Caenorhabditis elegans C27H6.8, MYG1 protein C27H6.8

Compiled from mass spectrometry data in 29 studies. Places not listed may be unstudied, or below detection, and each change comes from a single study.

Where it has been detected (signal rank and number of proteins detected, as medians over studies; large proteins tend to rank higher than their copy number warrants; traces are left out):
• whole body	rank 630 of 5100 (9 studies, middle half 580 to 820)
• whole animal	rank 770 of 4700 (4 studies, 560 to 1100)
• larva	rank 670 of 3300 (1 study)
• L4 larva	rank 920 of 6000 (1 study)
• embryo	rank 580 of 1900 (1 study)
• whole worm	rank 510 of 1400 (1 study)
• young adult	rank 1000 of 5200 (2 studies, 680 to 1300)
• whole organism	rank 900 of 3800 (7 studies, 330 to 1800)
• gravid adult	rank 860 of 3400 (1 study)
• dauer larva	rank 900 of 3100 (1 study)
• intestine	rank 970 of 2100 (1 study)
• gonad	rank 1100 of 2500 (1 study)
• adult worm	rank 970 of 2100 (1 study)

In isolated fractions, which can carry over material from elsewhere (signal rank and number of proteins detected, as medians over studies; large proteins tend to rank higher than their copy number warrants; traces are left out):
• whole-animal lysate, soluble fraction	rank 540 of 4000 (1 study)
• whole animal, insoluble fraction	rank 1100 of 3900 (1 study)

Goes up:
• insoluble fraction of lysate from non-synchronized hsp-17 deletion Caenorhabditis elegans heated at 37 °C | added Sip1 vs no added chaperone | 6.9x (n=4)

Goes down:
• insoluble fraction of lysate from non-synchronized hsp-17 deletion Caenorhabditis elegans heated at 37 °C | added Hsp16.2 vs no added chaperone | 3x (n=4)
• whole adult C. elegans worms | day 15 vs day 1 of adulthood, wild type | 1.5x (n=4)

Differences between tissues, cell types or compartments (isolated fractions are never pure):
• Caenorhabditis elegans | gonad vs intestine | 12x higher (n=3)